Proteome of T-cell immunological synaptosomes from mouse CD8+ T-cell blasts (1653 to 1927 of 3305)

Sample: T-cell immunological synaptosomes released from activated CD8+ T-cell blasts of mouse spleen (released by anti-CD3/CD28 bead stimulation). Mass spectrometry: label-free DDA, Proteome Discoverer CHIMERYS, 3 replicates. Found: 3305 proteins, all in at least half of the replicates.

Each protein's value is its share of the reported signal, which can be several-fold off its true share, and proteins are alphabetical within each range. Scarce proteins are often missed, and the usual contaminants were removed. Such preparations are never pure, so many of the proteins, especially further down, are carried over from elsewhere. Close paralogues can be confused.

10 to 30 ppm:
- Abcb1a ATP-dependent translocase ABCB1 [P21447]	usual location: cell membrane and apical cell membrane
- Abhd17a Alpha/beta hydrolase domain-containing protein 17A [Q99JW1]	usual location: cell membrane and endosome membrane
- Abl1 Tyrosine-protein kinase ABL1 [P00520]	usual location: cytoplasm and cytoskeleton
- Acadl Long-chain specific acyl-CoA dehydrogenase, mitochondrial [P51174]	usual location: mitochondrion
- Acin1 Apoptotic chromatin condensation inducer in the nucleus [Q9JIX8]	usual location: nucleus and nucleoplasm
- Aco1 Cytoplasmic aconitate hydratase [P28271]	usual location: cytoplasm and cytosol
- Acp1 Low molecular weight phosphotyrosine protein phosphatase [Q9D358]	usual location: cytoplasm
- Acp3 Prostatic acid phosphatase [Q8CE08]	usual location: secreted and cell membrane
- Actr10 Actin-related protein 10 [Q9QZB7]	usual location: cytoplasm and cytoskeleton
- Ada Adenosine deaminase [P03958]	usual location: cell membrane and cell junction
- Adam19 Disintegrin and metalloproteinase domain-containing protein 19 [O35674]	usual location: membrane
- Adcy3 Adenylate cyclase type 3 [Q8VHH7]	usual location: cell membrane and cell projection
- Aimp1 Aminoacyl tRNA synthase complex-interacting multifunctional protein 1 [P31230]	usual location: nucleus and cytoplasm
- Ak2 Adenylate kinase 2, mitochondrial [Q9WTP6]	usual location: mitochondrion
- Ak3 GTP:AMP phosphotransferase AK3, mitochondrial [Q9WTP7]	usual location: mitochondrion
- Aldh16a1 Aldehyde dehydrogenase family 16 member A1 [Q571I9]
- Aldoc Fructose-bisphosphate aldolase C [P05063]
- Alyref THO complex subunit 4 [O08583]	usual location: nucleus and cytoplasm
- Ap2a2 AP-2 complex subunit alpha-2 [P17427]	usual location: cell membrane and membrane
- Apex1 DNA repair nuclease/redox regulator APEX1 [P28352]	usual location: nucleus and nucleolus
- Arhgef2 Rho guanine nucleotide exchange factor 2 [Q60875]	usual location: cytoplasm and cytoskeleton
- Arhgef39 Rho guanine nucleotide exchange factor 39 [Q66JY6]	usual location: cell membrane
- Asl Argininosuccinate lyase [Q91YI0]
- Atp6v1e1 V-type proton ATPase subunit E 1 [P50518]	usual location: apical cell membrane and cytoplasmic vesicle
- Atpaf2 ATP synthase mitochondrial F1 complex assembly factor 2 [Q91YY4]	usual location: mitochondrion
- Bag6 Large proline-rich protein BAG6 [Q9Z1R2]	usual location: cytoplasm and cytosol
- Bcap29 B-cell receptor-associated protein 29 [Q61334]	usual location: endoplasmic reticulum
- Bccip BRCA2 and CDKN1A-interacting protein [Q9CWI3]	usual location: nucleus and cytoplasm
- Bdh1 D-beta-hydroxybutyrate dehydrogenase, mitochondrial [Q80XN0]	usual location: mitochondrion
- Birc6 Dual E2 ubiquitin-conjugating enzyme/E3 ubiquitin-protein ligase BIRC6 [O88738]	usual location: Golgi and endosome
- Brd9 Bromodomain-containing protein 9 [Q3UQU0]	usual location: nucleus
- Card11 Caspase recruitment domain-containing protein 11 [Q8CIS0]	usual location: cytoplasm and membrane raft
- Cbl E3 ubiquitin-protein ligase CBL [P22682]	usual location: cytoplasm and cell membrane
- Cbx3 Chromobox protein homolog 3 [P23198]	usual location: nucleus
- Ccdc50 Coiled-coil domain-containing protein 50 [Q810U5]	usual location: cytoplasm
- Ccdc69 Coiled-coil domain-containing protein 69 [Q3TCJ8]	usual location: cytoplasm and cytoskeleton
- Ccdc88b Coiled-coil domain-containing protein 88B [Q4QRL3]	usual location: membrane and cytoplasm
- Cdca3 Cell division cycle-associated protein 3 [Q99M54]	usual location: cytoplasm and cytosol
- Cdk2 Cyclin-dependent kinase 2 [P97377]	usual location: cytoplasm and cytoskeleton
- Cemip2 Cell surface hyaluronidase [Q5FWI3]	usual location: cell membrane
- Cfl2 Cofilin-2 [P45591]	usual location: nucleus and cytoplasm
- Clasp2 CLIP-associating protein 2 [Q8BRT1]	usual location: cytoplasm and cytoskeleton
- Clec2i C-type lectin domain family 2 member I [Q9WVF9]	usual location: cell membrane
- Clip1 CAP-Gly domain-containing linker protein 1 [Q922J3]	usual location: cytoplasm and cytoskeleton
- Cnnm3 Metal transporter CNNM3 [Q32NY4]	usual location: cell membrane
- Cox6c Cytochrome c oxidase subunit 6C [Q9CPQ1]	usual location: mitochondrion
- Cpm Carboxypeptidase M [Q80V42]	usual location: cell membrane
- Cpsf3 Cleavage and polyadenylation specificity factor subunit 3 [Q9QXK7]	usual location: nucleus
- Crnkl1 Crooked neck-like protein 1 [P63154]	usual location: nucleus
- Ctsc Dipeptidyl peptidase 1 [P97821]	usual location: lysosome
- Cux1 Protein CASP [P70403]	usual location: Golgi
- Cxcr3 C-X-C chemokine receptor type 3 [O88410]	usual location: cell membrane
- Cyb5a Cytochrome b5 [P56395]	usual location: endoplasmic reticulum and microsome membrane
- Cyth4 Cytohesin-4 [Q80YW0]	usual location: cell membrane
- Dap3 Small ribosomal subunit protein mS29 [Q9ER88]	usual location: mitochondrion
- Dazap1 DAZ-associated protein 1 [Q9JII5]	usual location: cytoplasm and nucleus
- Ddhd2 Triacylglycerol hydrolase DDHD2 [Q80Y98]	usual location: cytoplasm and cytosol
- Ddx17 Probable ATP-dependent RNA helicase DDX17 [Q501J6]	usual location: nucleus and nucleolus
- Ddx39b Spliceosome RNA helicase Ddx39b [Q9Z1N5]	usual location: nucleus and cytoplasm
- Ddx42 ATP-dependent RNA helicase DDX42 [Q810A7]	usual location: cytoplasm and nucleus
- Dennd4c DENN domain-containing protein 4C [A6H8H2]	usual location: cytoplasmic vesicle membrane and cell membrane
- Dgka Diacylglycerol kinase alpha [O88673]	usual location: cytoplasm and cytosol
- Dimt1 Dimethyladenosine transferase [Q9D0D4]	usual location: nucleus and nucleoplasm
- Dnajb1 DnaJ homolog subfamily B member 1 [Q9QYJ3]	usual location: cytoplasm and nucleus
- Dok2 Docking protein 2 [O70469]
- Drg2 Developmentally-regulated GTP-binding protein 2 [Q9QXB9]	usual location: nucleus and cytoplasm
- Dscaml1 Cell adhesion molecule DSCAML1 [Q4VA61]	usual location: cell membrane and synapse
- Dync1li1 Cytoplasmic dynein 1 light intermediate chain 1 [Q8R1Q8]	usual location: cytoplasm and chromosome
- Dynll1 Dynein light chain 1, cytoplasmic [P63168]	usual location: cytoplasm and cytoskeleton
- Echdc1 Ethylmalonyl-CoA decarboxylase [Q9D9V3]	usual location: cytoplasm and cytosol
- Eef1e1 Eukaryotic translation elongation factor 1 epsilon-1 [Q9D1M4]	usual location: cytoplasm and nucleus
- Eif3g Eukaryotic translation initiation factor 3 subunit G [Q9Z1D1]	usual location: cytoplasm and nucleus
- Eif3j2 Eukaryotic translation initiation factor 3 subunit J-B [Q66JS6]	usual location: cytoplasm
- Eif4e Eukaryotic translation initiation factor 4E [P63073]	usual location: cytoplasm and p-body
- Elp6 Elongator complex protein 6 [Q8BK75]	usual location: cytoplasm and nucleus
- Eps8 Epidermal growth factor receptor kinase substrate 8 [Q08509]	usual location: cytoplasm and cell cortex
- Ergic1 Endoplasmic reticulum-Golgi intermediate compartment protein 1 [Q9DC16]	usual location: endoplasmic reticulum and Golgi
- Ero1a ERO1-like protein alpha [Q8R180]	usual location: endoplasmic reticulum and Golgi
- Erp29 Endoplasmic reticulum resident protein 29 [P57759]	usual location: endoplasmic reticulum and melanosome
- Ewsr1 RNA-binding protein EWS [Q61545]	usual location: nucleus and cytoplasm
- Exoc1 Exocyst complex component 1 [Q8R3S6]	usual location: midbody and midbody ring
- Exoc4 Exocyst complex component 4 [O35382]	usual location: midbody and midbody ring
- Exosc2 Exosome complex component RRP4 [Q8VBV3]	usual location: cytoplasm and nucleus
- Exosc4 Exosome complex component RRP41 [Q921I9]	usual location: cytoplasm and nucleus
- Exosc8 Exosome complex component RRP43 [Q9D753]	usual location: cytoplasm and nucleus
- F10 Coagulation factor X [O88947]	usual location: secreted
- Fam98b Protein FAM98B [Q80VD1]	usual location: nucleus and cytoplasm
- Farp1 FERM, ARHGEF and pleckstrin domain-containing protein 1 [F8VPU2]	usual location: cell membrane and synapse
- Farsa Phenylalanine--tRNA ligase alpha subunit [Q8C0C7]	usual location: cytoplasm
- Fbxl20 F-box/LRR-repeat protein 20 [Q9CZV8]	usual location: cytoplasm
- Fbxo6 F-box only protein 6 [Q9QZN4]	usual location: cytoplasm
- Fcho1 F-BAR domain only protein 1 [Q8K285]	usual location: membrane and clathrin-coated pit
- Flnb Filamin-B [Q80X90]	usual location: cytoplasm and cell cortex
- Fxr1 RNA-binding protein FXR1 [Q61584]	usual location: cytoplasm and cytoplasmic ribonucleoprotein granule
- Gba1 Lysosomal acid glucosylceramidase [P17439]	usual location: lysosome
- Gne Bifunctional UDP-N-acetylglucosamine 2-epimerase/N-acetylmannosamine kinase [Q91WG8]	usual location: cytoplasm and cytosol
- Gtf3c1 General transcription factor 3C polypeptide 1 [Q8K284]	usual location: nucleus
- H1-4 Histone H1.4 [P43274]	usual location: nucleus and chromosome
- Hacd3 Very-long-chain (3R)-3-hydroxyacyl-CoA dehydratase 3 [Q8K2C9]	usual location: endoplasmic reticulum
- Heatr3 HEAT repeat-containing protein 3 [Q8BQM4]
- Hic2 Hypermethylated in cancer 2 protein [Q9JLZ6]	usual location: nucleus
- Hmgb1 High mobility group protein B1 [P63158]	usual location: nucleus and cytoplasm
- Hspe1 10 kDa heat shock protein, mitochondrial [Q64433]	usual location: mitochondrion
- Htatip2 Protein HTATIP2 [Q9Z2G9]	usual location: cytoplasm
- Idh3g Isocitrate dehydrogenase [NAD] subunit gamma 1, mitochondrial [P70404]	usual location: mitochondrion
- Il12rb1 Interleukin-12 receptor subunit beta-1 [Q60837]	usual location: membrane
- Il2rb Interleukin-2 receptor subunit beta [P16297]	usual location: cell membrane and cell surface
- Il2rg Cytokine receptor common subunit gamma [P34902]	usual location: cell membrane and cell surface
- Ipo4 Importin-4 [Q8VI75]	usual location: cytoplasm and nucleus
- Ipo9 Importin-9 [Q91YE6]	usual location: cytoplasm and nucleus
- Itga3 Integrin alpha-3 [Q62470]	usual location: cell membrane and cell projection
- Kctd3 BTB/POZ domain-containing protein KCTD3 [Q8BFX3]	usual location: cell membrane
- Kif14 Kinesin-like protein KIF14 [L0N7N1]	usual location: nucleus and cytoplasm
- Kif4 Chromosome-associated kinesin KIF4 [P33174]	usual location: nucleus and chromosome
- Klra7 Killer cell lectin-like receptor 7 [Q60654]	usual location: membrane
- Lamtor3 Ragulator complex protein LAMTOR3 [O88653]	usual location: late endosome membrane
- Larp7 La-related protein 7 [Q05CL8]	usual location: nucleus and nucleoplasm
- Llgl1 Lethal(2) giant larvae protein homolog 1 [Q80Y17]	usual location: early endosome membrane and Golgi
- Lrrc32 Transforming growth factor beta activator LRRC32 [G3XA59]	usual location: cell membrane and cell surface
- Lrrc8a Volume-regulated anion channel subunit LRRC8A [Q80WG5]	usual location: cell membrane and lysosome
- Lrrfip2 Leucine-rich repeat flightless-interacting protein 2 [Q91WK0]
- Lss Lanosterol synthase [Q8BLN5]	usual location: endoplasmic reticulum
- Lyn Tyrosine-protein kinase Lyn [P25911]	usual location: cell membrane and nucleus
- Macroh2a1 Core histone macro-H2A.1 [Q9QZQ8]	usual location: nucleus and chromosome
- Madd MAP kinase-activating death domain protein [Q80U28]	usual location: cell membrane and cytoplasm
- Metap2 Methionine aminopeptidase 2 [O08663]	usual location: cytoplasm
- Mink1 Misshapen-like kinase 1 [Q9JM52]	usual location: cytoplasm and postsynaptic density
- Mtarc2 Mitochondrial amidoxime reducing component 2 [Q922Q1]	usual location: mitochondrion and peroxisome
- Myo18a Unconventional myosin-XVIIIa [Q9JMH9]	usual location: Golgi and cytoplasm
- Naa40 N-alpha-acetyltransferase 40 [Q8VE10]	usual location: cytoplasm and nucleus
- Naca Nascent polypeptide-associated complex subunit alpha, muscle-specific form [P70670]	usual location: cytoplasm and nucleus
- Nbeal2 Neurobeachin-like protein 2 [Q6ZQA0]	usual location: endoplasmic reticulum
- Ncapd3 Condensin-2 complex subunit D3 [Q6ZQK0]	usual location: nucleus
- Ndfip1 NEDD4 family-interacting protein 1 [Q8R0W6]	usual location: endosome membrane and Golgi
- Ndrg1 Protein NDRG1 [Q62433]	usual location: cytoplasm and cytosol
- Ndufs8 NADH dehydrogenase [ubiquinone] iron-sulfur protein 8, mitochondrial [Q8K3J1]	usual location: mitochondrion
- Nedd4l E3 ubiquitin-protein ligase NEDD4-like [Q8CFI0]	usual location: cytoplasm and Golgi
- Neu3 Sialidase-3 [Q9JMH7]	usual location: cell membrane and membrane
- Nfatc2 Nuclear factor of activated T-cells, cytoplasmic 2 [Q60591]	usual location: cytoplasm and nucleus
- Ngly1 Peptide-N(4)-(N-acetyl-beta-glucosaminyl)asparagine amidase [Q9JI78]	usual location: cytoplasm
- Nmi N-myc-interactor [O35309]	usual location: cytoplasm and nucleus
- Nob1 RNA-binding protein NOB1 [Q8BW10]	usual location: nucleus
- Nop2 28S rRNA (cytosine-C(5))-methyltransferase [Q922K7]	usual location: nucleus and nucleolus
- Nrdc Nardilysin [Q8BHG1]	usual location: mitochondrion and cell projection
- Nucb1 Nucleobindin-1 [Q02819]	usual location: Golgi and cytoplasm
- Nudt21 Cleavage and polyadenylation specificity factor subunit 5 [Q9CQF3]	usual location: nucleus and cytoplasm
- Nup43 Nucleoporin Nup43 [P59235]	usual location: chromosome and centromere
- Nup50 Nuclear pore complex protein Nup50 [Q9JIH2]	usual location: nucleus and nuclear pore complex
- Ociad1 OCIA domain-containing protein 1 [Q9CRD0]	usual location: endosome
- Oga Protein O-GlcNAcase [Q9EQQ9]	usual location: cytoplasm and nucleus
- Osbp Oxysterol-binding protein 1 [Q3B7Z2]	usual location: cytoplasm and cytosol
- Osbpl5 Oxysterol-binding protein-related protein 5 [Q9ER64]	usual location: endoplasmic reticulum
- Oxct1 Succinyl-CoA:3-ketoacid coenzyme A transferase 1, mitochondrial [Q9D0K2]	usual location: mitochondrion
- P01735 T-cell receptor beta chain V region 86T1
- P04212 T-cell receptor beta chain V region LB2
- P06320 T-cell receptor beta chain V region CTL-F3
- Paip1 Polyadenylate-binding protein-interacting protein 1 [Q8VE62]	usual location: cytoplasm
- Pcm1 Pericentriolar material 1 protein [Q9R0L6]	usual location: cytoplasm and cytoskeleton
- Pdlim2 PDZ and LIM domain protein 2 [Q8R1G6]	usual location: cytoplasm and cytoskeleton
- Pdpk1 3-phosphoinositide-dependent protein kinase 1 [Q9Z2A0]	usual location: cytoplasm and nucleus
- Pds5a Sister chromatid cohesion protein PDS5 homolog A [Q6A026]	usual location: nucleus
- Peli1 E3 ubiquitin-protein ligase pellino homolog 1 [Q8C669]	usual location: chromosome
- Pgls 6-phosphogluconolactonase [Q9CQ60]	usual location: cytoplasm
- Phactr4 Phosphatase and actin regulator 4 [Q501J7]	usual location: cytoplasm and cell projection
- Picalm Phosphatidylinositol-binding clathrin assembly protein [Q7M6Y3]	usual location: cell membrane and membrane
- Pip4k2c Phosphatidylinositol 5-phosphate 4-kinase type-2 gamma [Q91XU3]	usual location: endoplasmic reticulum and cytoplasm
- Pip5k1a Phosphatidylinositol 4-phosphate 5-kinase type-1 alpha [P70182]	usual location: cell membrane and cytoplasm
- Pip5k1c Phosphatidylinositol 4-phosphate 5-kinase type-1 gamma [O70161]	usual location: cell membrane and endomembrane system
- Pld3 5'-3' exonuclease PLD3 [O35405]	usual location: endoplasmic reticulum and lysosome
- Pnp Purine nucleoside phosphorylase [P23492]	usual location: cytoplasm
- Polr2b DNA-directed RNA polymerase II subunit RPB2 [Q8CFI7]	usual location: nucleus
- Ppil1 Peptidyl-prolyl cis-trans isomerase-like 1 [Q9D0W5]	usual location: nucleus
- Ppp2r5c Serine/threonine-protein phosphatase 2A 56 kDa regulatory subunit gamma isoform [Q60996]	usual location: nucleus and chromosome
- Ppp3cb Serine/threonine-protein phosphatase 2B catalytic subunit beta isoform [P48453]	usual location: cytoplasm
- Ppp6r1 Serine/threonine-protein phosphatase 6 regulatory subunit 1 [Q7TSI3]	usual location: cytoplasm
- Ppp6r3 Serine/threonine-protein phosphatase 6 regulatory subunit 3 [Q922D4]	usual location: cytoplasm and nucleus
- Prc1 Protein regulator of cytokinesis 1 [Q99K43]	usual location: nucleus and cytoplasm
- Prdx4 Peroxiredoxin-4 [O08807]	usual location: cytoplasm and endoplasmic reticulum
- Prdx5 Peroxiredoxin-5, mitochondrial [P99029]	usual location: mitochondrion and cytoplasm
- Prf1 Perforin-1 [P10820]	usual location: cytolytic granule and secreted
- Prpf40a Pre-mRNA-processing factor 40 homolog A [Q9R1C7]	usual location: nucleus
- Psmd5 26S proteasome non-ATPase regulatory subunit 5 [Q8BJY1]
- Psph Phosphoserine phosphatase [Q99LS3]	usual location: cytoplasm and cytosol
- Ptpn1 Tyrosine-protein phosphatase non-receptor type 1 [P35821]	usual location: endoplasmic reticulum
- Ptpn22 Tyrosine-protein phosphatase non-receptor type 22 [P29352]	usual location: cytoplasm
- Pwp1 Periodic tryptophan protein 1 homolog [Q99LL5]	usual location: nucleus and nucleolus
- Qsox1 Sulfhydryl oxidase 1 [Q8BND5]	usual location: Golgi and secreted
- Rad23b UV excision repair protein RAD23 homolog B [P54728]	usual location: nucleus and cytoplasm
- Relt Tumor necrosis factor receptor superfamily member 19L [Q8BX43]	usual location: cell membrane and cytoplasm
- Rfc2 Replication factor C subunit 2 [Q9WUK4]	usual location: nucleus
- Rgs14 Regulator of G-protein signaling 14 [P97492]	usual location: nucleus and pml body
- Ripor2 Rho family-interacting cell polarization regulator 2 [Q80U16]	usual location: cytoplasm and cytoskeleton
- Rnf114 E3 ubiquitin-protein ligase RNF114 [Q9ET26]	usual location: cytoplasm and nucleus
- Rpa2 Replication protein A 32 kDa subunit [Q62193]	usual location: nucleus and pml body
- Rpia Ribose-5-phosphate isomerase [P47968]
- Rpl38 Large ribosomal subunit protein eL38 [Q9JJI8]	usual location: cytoplasm
- Rrm2 Ribonucleoside-diphosphate reductase subunit M2 [P11157]	usual location: cytoplasm and nucleus
- Scaf4 SR-related and CTD-associated factor 4 [Q7TSH6]	usual location: nucleus
- Scamp2 Secretory carrier-associated membrane protein 2 [Q9ERN0]	usual location: Golgi and recycling endosome membrane
- Sdhb Succinate dehydrogenase [ubiquinone] iron-sulfur subunit, mitochondrial [Q9CQA3]	usual location: mitochondrion
- Sec61b Protein transport protein Sec61 subunit beta [Q9CQS8]	usual location: endoplasmic reticulum
- Septin6 Septin-6 [Q9R1T4]	usual location: cytoplasm and cytoskeleton
- Sf3b2 Splicing factor 3B subunit 2 [Q3UJB0]	usual location: nucleus
- Sf3b6 Splicing factor 3B subunit 6 [P59708]	usual location: nucleus
- Shcbp1 SHC SH2 domain-binding protein 1 [Q9Z179]	usual location: midbody and cytoplasm
- Shkbp1 SH3KBP1-binding protein 1 [Q6P7W2]	usual location: lysosome
- Sipa1l1 Signal-induced proliferation-associated 1-like protein 1 [Q8C0T5]	usual location: cytoplasm and cytoskeleton
- Sipa1l3 Signal-induced proliferation-associated 1-like protein 3 [G3X9J0]	usual location: apical cell membrane
- Sirt1 NAD-dependent protein deacetylase sirtuin-1 [Q923E4]	usual location: nucleus and pml body
- Slc12a2 Solute carrier family 12 member 2 [P55012]	usual location: basolateral cell membrane
- Slc35f2 Solute carrier family 35 member F2 [Q7TML3]	usual location: membrane
- Slco4a1 Solute carrier organic anion transporter family member 4A1 [Q8K078]	usual location: cell membrane
- Slfn1 Schlafen family member 1 [Q9Z0I7]	usual location: cytoplasm and nucleus
- Smpd4 Sphingomyelin phosphodiesterase 4 [Q6ZPR5]	usual location: endoplasmic reticulum and Golgi
- Smpdl3b Acid sphingomyelinase-like phosphodiesterase 3b [P58242]	usual location: secreted and cell membrane
- Sms Spermine synthase [P97355]
- Snap29 Synaptosomal-associated protein 29 [Q9ERB0]	usual location: cytoplasm and Golgi
- Snf8 Vacuolar-sorting protein SNF8 [Q9CZ28]	usual location: cytoplasm and endosome membrane
- Snip1 Smad nuclear-interacting protein 1 [Q8BIZ6]	usual location: nucleus
- Snrpa U1 small nuclear ribonucleoprotein A [Q62189]	usual location: nucleus
- Snx1 Sorting nexin-1 [Q9WV80]	usual location: endosome membrane and Golgi
- Snx12 Sorting nexin-12 [O70493]	usual location: membrane
- Snx3 Sorting nexin-3 [O70492]	usual location: early endosome and cytoplasmic vesicle
- Srprb Signal recognition particle receptor subunit beta [P47758]	usual location: endoplasmic reticulum
- Srr Serine racemase [Q9QZX7]
- Srrm2 Serine/arginine repetitive matrix protein 2 [Q8BTI8]	usual location: nucleus
- Stag2 Cohesin subunit SA-2 [O35638]	usual location: nucleus and chromosome
- Stat5a Signal transducer and activator of transcription 5A [P42230]	usual location: cytoplasm and nucleus
- Stk39 STE20/SPS1-related proline-alanine-rich protein kinase [Q9Z1W9]	usual location: cytoplasm and nucleus
- Strn Striatin [O55106]	usual location: cytoplasm and membrane
- Stx8 Syntaxin-8 [O88983]	usual location: membrane
- Stxbp1 Syntaxin-binding protein 1 [O08599]	usual location: cytoplasm and cytosol
- Surf4 Surfeit locus protein 4 [Q64310]	usual location: endoplasmic reticulum and Golgi
- Tanc1 Protein TANC1 [Q0VGY8]	usual location: postsynaptic density
- Taok1 Serine/threonine-protein kinase TAO1 [Q5F2E8]	usual location: cytoplasm
- Taok2 Serine/threonine-protein kinase TAO2 [Q6ZQ29]	usual location: cytoplasmic vesicle membrane and cytoplasm
- Tax1bp1 Tax1-binding protein 1 homolog [Q3UKC1]	usual location: cytoplasm and mitochondrion
- Tbc1d15 TBC1 domain family member 15 [Q9CXF4]	usual location: cytoplasm
- Tcerg1 Transcription elongation regulator 1 [Q8CGF7]	usual location: nucleus
- Tm9sf3 Transmembrane 9 superfamily member 3 [Q9ET30]	usual location: membrane
- Tmed9 Transmembrane emp24 domain-containing protein 9 [Q99KF1]	usual location: endoplasmic reticulum and Golgi
- Tmem154 Transmembrane protein 154 [Q8C4Q9]	usual location: membrane
- Tmem237 Transmembrane protein 237 [Q3V0J1]	usual location: membrane and cell projection
- Tmem33 Transmembrane protein 33 [Q9CR67]	usual location: endoplasmic reticulum and melanosome
- Tnip2 TNFAIP3-interacting protein 2 [Q99JG7]	usual location: cytoplasm
- Traf2 TNF receptor-associated factor 2 [P39429]	usual location: cytoplasm
- Traf7 E3 ubiquitin-protein ligase TRAF7 [Q922B6]	usual location: cytoplasmic vesicle and cytoplasm
- Trap1 Heat shock protein 75 kDa, mitochondrial [Q9CQN1]	usual location: mitochondrion
- Trappc12 Trafficking protein particle complex subunit 12 [Q8K2L8]	usual location: endoplasmic reticulum and nucleus
- Tsfm Elongation factor Ts, mitochondrial [Q9CZR8]	usual location: mitochondrion
- Tspan13 Tetraspanin-13 [Q9D8C2]	usual location: membrane
- Txk Tyrosine-protein kinase TXK [P42682]	usual location: cytoplasm and nucleus
- Txndc17 Thioredoxin domain-containing protein 17 [Q9CQM5]	usual location: cytoplasm
- Uba2 SUMO-activating enzyme subunit 2 [Q9Z1F9]	usual location: cytoplasm and nucleus
- Ubxn4 UBX domain-containing protein 4 [Q8VCH8]	usual location: endoplasmic reticulum and nucleus
- Uchl3 Ubiquitin carboxyl-terminal hydrolase isozyme L3 [Q9JKB1]	usual location: cytoplasm
- Uevld Ubiquitin-conjugating enzyme E2 variant 3 [Q3U1V6]
- Uhrf1 E3 ubiquitin-protein ligase UHRF1 [Q8VDF2]	usual location: nucleus
- Usp24 Ubiquitin carboxyl-terminal hydrolase 24 [B1AY13]
- Usp25 Ubiquitin carboxyl-terminal hydrolase 25 [P57080]	usual location: cytoplasm and nucleus
- Usp9x Ubiquitin carboxyl-terminal hydrolase 9X [P70398]	usual location: cytoplasm and cytosol
- Vac14 Protein VAC14 homolog [Q80WQ2]	usual location: endosome membrane and microsome membrane
- Vapa Vesicle-associated membrane protein-associated protein A [Q9WV55]	usual location: endoplasmic reticulum and cell membrane
- Vrk1 Serine/threonine-protein kinase VRK1 [Q80X41]	usual location: nucleus and cytoplasm
- Wdr3 WD repeat-containing protein 3 [Q8BHB4]	usual location: nucleus and nucleolus
- Wdr37 WD repeat-containing protein 37 [Q8CBE3]	usual location: cytoplasm and nucleus
- Wdr6 tRNA (34-2'-O)-methyltransferase regulator WDR6 [Q99ME2]	usual location: cytoplasm
- Wtap Pre-mRNA-splicing regulator WTAP [Q9ER69]	usual location: nucleus and nucleoplasm
- Wwp1 NEDD4-like E3 ubiquitin-protein ligase WWP1 [Q8BZZ3]	usual location: cytoplasm and cell membrane
- Wwp2 NEDD4-like E3 ubiquitin-protein ligase WWP2 [Q9DBH0]	usual location: nucleus
- Xpo5 Exportin-5 [Q924C1]	usual location: nucleus and cytoplasm
- Ybx1 Y-box-binding protein 1 [P62960]	usual location: cytoplasm and nucleus
- Zdhhc18 Palmitoyltransferase ZDHHC18 [Q5Y5T2]	usual location: Golgi
- Zdhhc8 Palmitoyltransferase ZDHHC8 [Q5Y5T5]	usual location: Golgi and mitochondrion
- Zfr Zinc finger RNA-binding protein [O88532]	usual location: nucleus and cytoplasm